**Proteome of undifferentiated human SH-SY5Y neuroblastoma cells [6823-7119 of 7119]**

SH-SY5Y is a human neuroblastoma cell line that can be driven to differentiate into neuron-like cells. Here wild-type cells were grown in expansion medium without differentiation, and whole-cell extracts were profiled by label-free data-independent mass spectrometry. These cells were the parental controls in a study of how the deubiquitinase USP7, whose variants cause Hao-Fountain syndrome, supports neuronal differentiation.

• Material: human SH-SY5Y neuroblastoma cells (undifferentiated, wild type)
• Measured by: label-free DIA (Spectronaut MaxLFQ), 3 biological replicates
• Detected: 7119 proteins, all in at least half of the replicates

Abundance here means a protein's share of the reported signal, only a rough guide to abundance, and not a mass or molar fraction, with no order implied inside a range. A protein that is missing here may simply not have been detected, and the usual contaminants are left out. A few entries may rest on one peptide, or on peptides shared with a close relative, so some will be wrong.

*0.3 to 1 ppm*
gene	protein_name
ADCY6	Adenylate cyclase type 6
ADGRE5	Adhesion G protein-coupled receptor E5
AEBP2	Zinc finger protein AEBP2
AKAP5	A-kinase anchor protein 5
ALG13	UDP-N-acetylglucosamine transferase subunit ALG13
ANKRD52	Serine/threonine-protein phosphatase 6 regulatory ankyrin repeat subunit C
ARFRP1	ADP-ribosylation factor-related protein 1
ARHGAP29	Rho GTPase-activating protein 29
ARID5B	AT-rich interactive domain-containing protein 5B
ARSD	Arylsulfatase D
ASB1	Ankyrin repeat and SOCS box protein 1
ATG4A	Cysteine protease ATG4A
ATP2A3	Sarcoplasmic/endoplasmic reticulum calcium ATPase 3
AUTS2	Autism susceptibility gene 2 protein
BBIP1	BBSome-interacting protein 1
BBS4	BBSome complex member BBS4
BCLAF3	BCLAF1 and THRAP3 family member 3
BLOC1S5	Biogenesis of lysosome-related organelles complex 1 subunit 5
C4orf33	UPF0462 protein C4orf33
C8orf82	UPF0598 protein C8orf82
CDCA3	Cell division cycle-associated protein 3
CENPN	Centromere protein N
CENPO	Centromere protein O
CENPT	Centromere protein T
CENPX	Centromere protein X
CFAP410	Cilia- and flagella-associated protein 410
CHEK2	Serine/threonine-protein kinase Chk2
CHST12	Carbohydrate sulfotransferase 12
CLN3	Battenin
CNK3/IPCEF1/CNKSR3	CNK3/IPCEF1 fusion protein
COCH	Cochlin
COPRS	Coordinator of PRMT5 and differentiation stimulator
CUEDC1	CUE domain-containing protein 1
CYP51A1	Lanosterol 14-alpha demethylase
CYSTM1	Cysteine-rich and transmembrane domain-containing protein 1
DCUN1D4	DCN1-like protein 4
DNAJC15	DnaJ homolog subfamily C member 15
DOCK10	Dedicator of cytokinesis protein 10
DPY19L3	Protein C-mannosyl-transferase DPY19L3
DPYD	Dihydropyrimidine dehydrogenase [NADP(+)]
DTNA	Dystrobrevin alpha
DYNC2LI1	Cytoplasmic dynein 2 light intermediate chain 1
DYRK1B	Dual specificity tyrosine-phosphorylation-regulated kinase 1B
DZIP3	E3 ubiquitin-protein ligase DZIP3
E2F3	Transcription factor E2F3
EFHD1	EF-hand domain-containing protein D1
EME1	Structure-specific endonuclease subunit EME1
EP300	Histone acetyltransferase p300
ERICH1	Glutamate-rich protein 1
ERVH48-1	Suppressyn
EVI5	Ecotropic viral integration site 5 protein homolog
EXO1	Exonuclease 1
FAIM	Fas apoptotic inhibitory molecule 1
FAM171B	Protein FAM171B
FAM53C	Protein FAM53C
FAM89B	Leucine repeat adapter protein 25
FAM8A1	Protein FAM8A1
FBN1	Fibrillin-1
FCSK	L-fucose kinase
FEM1B	Protein fem-1 homolog B
FOXJ2	Forkhead box protein J2
FOXJ3	Forkhead box protein J3
FRY	Protein furry homolog
GBP1	Guanylate-binding protein 1
GFER	FAD-linked sulfhydryl oxidase ALR
GPAM	Glycerol-3-phosphate acyltransferase 1, mitochondrial
GPBP1	Vasculin
GPR155	Lysosomal cholesterol signaling protein
GRK5	G protein-coupled receptor kinase 5
GTSE1	G2 and S phase-expressed protein 1
GUCY1A1	Guanylate cyclase soluble subunit alpha-1
GXYLT2	Glucoside xylosyltransferase 2
HDAC9	Histone deacetylase 9
HLA-C	HLA class I histocompatibility antigen, C alpha chain
HSF2	Heat shock factor protein 2
IBTK	Inhibitor of Bruton tyrosine kinase
IFI30	Gamma-interferon-inducible lysosomal thiol reductase
IGF2	Insulin-like growth factor 2
INPP5A	Inositol polyphosphate-5-phosphatase A
INSR	Insulin receptor
INTU	Protein inturned
ITGA3	Integrin alpha-3
JTB	Protein JTB
KANSL2	KAT8 regulatory NSL complex subunit 2
KBTBD4	Kelch repeat and BTB domain-containing protein 4
KCNH2	Voltage-gated inwardly rectifying potassium channel KCNH2
KXD1	KxDL motif-containing protein 1
LAMP5	Lysosome-associated membrane glycoprotein 5
LONRF2	LON peptidase N-terminal domain and RING finger protein 2
LZTR1	Leucine-zipper-like transcriptional regulator 1
MALT1	Mucosa-associated lymphoid tissue lymphoma translocation protein 1
MAP3K3	Mitogen-activated protein kinase kinase kinase 3
MAP3K6	Mitogen-activated protein kinase kinase kinase 6
MAPK12	Mitogen-activated protein kinase 12
MED11	Mediator of RNA polymerase II transcription subunit 11
MED7	Mediator of RNA polymerase II transcription subunit 7
MFSD9	Major facilitator superfamily domain-containing protein 9
MLKL	Mixed lineage kinase domain-like protein
MLLT6	Protein AF-17
MRPL33	Large ribosomal subunit protein bL33m
MTMR7	Phosphatidylinositol-3-phosphate phosphatase MTMR7
NAA38	N-alpha-acetyltransferase 38, NatC auxiliary subunit
NAT9	Alpha/beta-tubulin-N-acetyltransferase 9
NEK4	Serine/threonine-protein kinase Nek4
NFIX	Nuclear factor 1 X-type
NFXL1	NF-X1-type zinc finger protein NFXL1
NR2C1	Nuclear receptor subfamily 2 group C member 1
NSMAF	Protein FAN
OBI1	ORC ubiquitin ligase 1
OXNAD1	Oxidoreductase NAD-binding domain-containing protein 1
PAGR1	PAXIP1-associated glutamate-rich protein 1
PCBP4	Poly(rC)-binding protein 4
PCDHAC1/PCDHA7/PCDHA6/…	Protocadherin alpha-C1
PCGF3	Polycomb group RING finger protein 3
PCYT1B	Choline-phosphate cytidylyltransferase B
PDSS2	All trans-polyprenyl-diphosphate synthase PDSS2
PEX26	Peroxisome assembly protein 26
PEX6	Peroxisomal ATPase PEX6
PIAS1	E3 SUMO-protein ligase PIAS1
PIGQ	Phosphatidylinositol N-acetylglucosaminyltransferase subunit Q
PIK3CB	Phosphatidylinositol 4,5-bisphosphate 3-kinase catalytic subunit beta isoform
PKIA	cAMP-dependent protein kinase inhibitor alpha
PLK1	Serine/threonine-protein kinase PLK1
POLR3GL	DNA-directed RNA polymerase III subunit RPC7-like
PRR14L	Protein PRR14L
PTCD2	Pentatricopeptide repeat-containing protein 2, mitochondrial
PTPN21	Tyrosine-protein phosphatase non-receptor type 21
PTPRE	Receptor-type tyrosine-protein phosphatase epsilon
PTPRG	Receptor-type tyrosine-protein phosphatase gamma
PTTG1/PTTG3P/PTTG2	Securin
PXMP4	Peroxisomal membrane protein 4
PYROXD1	Pyridine nucleotide-disulfide oxidoreductase domain-containing protein 1
RAB11FIP5	Isoform of Q9BXF6, Rab11 family-interacting protein 5
RAB3B	Ras-related protein Rab-3B
RAB3IP	Rab-3A-interacting protein
RAD54B	DNA repair and recombination protein RAD54B
RFXANK	DNA-binding protein RFXANK
RHOQ	Rho-related GTP-binding protein RhoQ
RINT1	RAD50-interacting protein 1
RNF168	E3 ubiquitin-protein ligase RNF168
RNF41	E3 ubiquitin-protein ligase NRDP1
ROR2	Tyrosine-protein kinase transmembrane receptor ROR2
RPUSD4	Pseudouridylate synthase RPUSD4, mitochondrial
SECISBP2L	Selenocysteine insertion sequence-binding protein 2-like
SEMA4D	Semaphorin-4D
SERAC1	Protein SERAC1
SESN2	Sestrin-2
SH3D19	SH3 domain-containing protein 19
SHFL	Shiftless antiviral inhibitor of ribosomal frameshifting protein
SHOX/SHOX2	Short stature homeobox protein
SHPRH	E3 ubiquitin-protein ligase SHPRH
SHQ1	Protein SHQ1 homolog
SINHCAF	SIN3-HDAC complex-associated factor
SIRT2	NAD-dependent protein deacetylase sirtuin-2
SKA1	SKA complex subunit 1
SLAIN1	SLAIN motif-containing protein 1
SLC16A2	Monocarboxylate transporter 8
SLC29A3	Equilibrative nucleoside transporter 3
SLC2A4	Solute carrier family 2, facilitated glucose transporter member 4
SLC36A4	Neutral amino acid uniporter 4
SLITRK6	SLIT and NTRK-like protein 6
SMAD9	Mothers against decapentaplegic homolog 9
SMIM11	Small integral membrane protein 11
SMIM13	Small integral membrane protein 13
SMPD2	Sphingomyelin phosphodiesterase 2
SNRNP35	U11/U12 small nuclear ribonucleoprotein 35 kDa protein
SNRNP48	U11/U12 small nuclear ribonucleoprotein 48 kDa protein
SNX21	Sorting nexin-21
SP1	Transcription factor Sp1
SPIN2A/SPIN2B	Spindlin-2A
SPIN4	Spindlin-4
STAC	SH3 and cysteine-rich domain-containing protein
STARD10	START domain-containing protein 10
STARD5	StAR-related lipid transfer protein 5
STEAP3	Metalloreductase STEAP3
SWI5	Isoform of Q1ZZU3, DNA repair protein SWI5 homolog
SYDE1	Rho GTPase-activating protein SYDE1
TAF1B	TATA box-binding protein-associated factor RNA polymerase I subunit B
TATDN2	3'-5' RNA nuclease TATDN2
TBC1D16	TBC1 domain family member 16
TIAM1	Rho guanine nucleotide exchange factor TIAM1
TMEM100	Transmembrane protein 100
TMEM87B	Transmembrane protein 87B
TMUB2	Transmembrane and ubiquitin-like domain-containing protein 2
TNRC6C	Trinucleotide repeat-containing gene 6C protein
TRAF5	TNF receptor-associated factor 5
TRERF1	Transcriptional-regulating factor 1
TSPYL1	Testis-specific Y-encoded-like protein 1
TTF1	Transcription termination factor 1
TYSND1	Peroxisomal leader peptide-processing protease
TYW5	tRNA wybutosine-synthesizing protein 5
UBXN2A	UBX domain-containing protein 2A
UMAD1	UBAP1-MVB12-associated (UMA)-domain containing protein 1
USP1	Ubiquitin carboxyl-terminal hydrolase 1
USP35	Ubiquitin carboxyl-terminal hydrolase 35
UVRAG	UV radiation resistance-associated gene protein
VHL	von Hippel-Lindau disease tumor suppressor
YAE1	Protein YAE1 homolog
ZBTB1	Zinc finger and BTB domain-containing protein 1
ZBTB17	Zinc finger and BTB domain-containing protein 17
ZC3H6	Zinc finger CCCH domain-containing protein 6
ZFHX4	Zinc finger homeobox protein 4
ZFYVE27	Protrudin
ZNF189	Zinc finger protein 189
ZNF195	Zinc finger protein 195
ZNF397	Zinc finger protein 397
ZNF444	Zinc finger protein 444
ZNF654	Zinc finger protein 654
ZNF691	Zinc finger protein 691
ZNHIT1	Zinc finger HIT domain-containing protein 1
ZNHIT6	Box C/D snoRNA protein 1

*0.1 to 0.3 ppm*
gene	name
ADAM18	Disintegrin and metalloproteinase domain-containing protein 18
ADPRM	Manganese-dependent ADP-ribose/CDP-alcohol diphosphatase
ANKRD54	Ankyrin repeat domain-containing protein 54
BLOC1S6	Biogenesis of lysosome-related organelles complex 1 subunit 6
BNIP3	BCL2/adenovirus E1B 19 kDa protein-interacting protein 3
BTBD9	BTB/POZ domain-containing protein 9
C1orf216	UPF0500 protein C1orf216
C3orf33	Protein C3orf33
CCNT2	Cyclin-T2
CDK8	Cyclin-dependent kinase 8
CHFR	E3 ubiquitin-protein ligase CHFR
COBLL1	Cordon-bleu protein-like 1
CTU1	Cytoplasmic tRNA 2-thiolation protein 1
DNAJB9	DnaJ homolog subfamily B member 9
DNAL1	Dynein axonemal light chain 1
DXO	Decapping and exoribonuclease protein
FBXL6	F-box/LRR-repeat protein 6
GALNT14	Polypeptide N-acetylgalactosaminyltransferase 14
GMIP	GEM-interacting protein
GPATCH1	G patch domain-containing protein 1
KDM2B	Lysine-specific demethylase 2B
LGR5	Leucine-rich repeat-containing G-protein coupled receptor 5
LRRC8B	Volume-regulated anion channel subunit LRRC8B
MBLAC1	Metallo-beta-lactamase domain-containing protein 1
MCF2L	Guanine nucleotide exchange factor DBS
MED9	Mediator of RNA polymerase II transcription subunit 9
MIER3	Mesoderm induction early response protein 3
MLX	Max-like protein X
MME	Neprilysin
MOSPD3	Motile sperm domain-containing protein 3
MRFAP1L2	MORF4 family associated protein 1 like 2
MTRF1	Peptide chain release factor 1, mitochondrial
NDOR1	NADPH-dependent diflavin oxidoreductase 1
OSBPL7	Oxysterol-binding protein-related protein 7
PCGF5	Polycomb group RING finger protein 5
PSEN2	Presenilin-2
R3HDM2	R3H domain-containing protein 2
RAPGEF1	Rap guanine nucleotide exchange factor 1
RECQL4	ATP-dependent DNA helicase Q4
RPAP2	Putative RNA polymerase II subunit B1 CTD phosphatase RPAP2
RPS6KA2	Ribosomal protein S6 kinase alpha-2
S100B	Protein S100-B
SDHAF3	Succinate dehydrogenase assembly factor 3, mitochondrial
SECISBP2	Selenocysteine insertion sequence-binding protein 2
SH3RF1	E3 ubiquitin-protein ligase SH3RF1
SIRPA	Tyrosine-protein phosphatase non-receptor type substrate 1
SIX3	Homeobox protein SIX3
SLC35D1	Nucleotide sugar transporter SLC35D1
SLC47A1	Multidrug and toxin extrusion protein 1
SLC4A8	Electroneutral sodium bicarbonate exchanger 1
SMYD4	Protein-lysine N-methyltransferase SMYD4
TAF13	Transcription initiation factor TFIID subunit 13
TBC1D1	TBC1 domain family member 1
TFDP2	Transcription factor Dp-2
TMCO6	Transmembrane and coiled-coil domain-containing protein 6
TMEM127	Transmembrane protein 127
TRAPPC14	Trafficking protein particle complex subunit 14
TRIM44	Tripartite motif-containing protein 44
TRIP12	E3 ubiquitin-protein ligase TRIP12
TRPC4AP	Short transient receptor potential channel 4-associated protein
TYK2	Non-receptor tyrosine-protein kinase TYK2
USP38	Ubiquitin carboxyl-terminal hydrolase 38
ZBED6	Zinc finger BED domain-containing protein 6
ZDHHC21	Palmitoyltransferase ZDHHC21
ZNF581	Zinc finger protein 581
ZRSR2	U2 small nuclear ribonucleoprotein auxiliary factor 35 kDa subunit-related protein 2

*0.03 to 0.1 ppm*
gene	description
DTD2	D-aminoacyl-tRNA deacylase 2
ESCO1	N-acetyltransferase ESCO1
FAM111B	Serine protease FAM111B
FOXN3	Forkhead box protein N3
GGACT	Gamma-glutamylaminecyclotransferase
ITGB3BP	Centromere protein R
KIF16B	Kinesin-like protein KIF16B
NAF1	H/ACA ribonucleoprotein complex non-core subunit NAF1
NDUFAF6	NADH dehydrogenase (ubiquinone) complex I, assembly factor 6
NEDD8	Ubiquitin-like protein NEDD8
OGFRL1	Opioid growth factor receptor-like protein 1
OXR1	Oxidation resistance protein 1
SAC3D1	SAC3 domain-containing protein 1
SETD9	SET domain-containing protein 9
TDRP	Testis development-related protein
TENT4B	Terminal nucleotidyltransferase 4B

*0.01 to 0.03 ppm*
gene_name	name
ZNF184	Zinc finger protein 184

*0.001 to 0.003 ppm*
gene	protein
SIPA1L3	Signal-induced proliferation-associated 1-like protein 3

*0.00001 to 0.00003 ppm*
gene	protein
NBDY	Negative regulator of P-body association

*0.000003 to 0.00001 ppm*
gene_name	description
HOXC9	Homeobox protein Hox-C9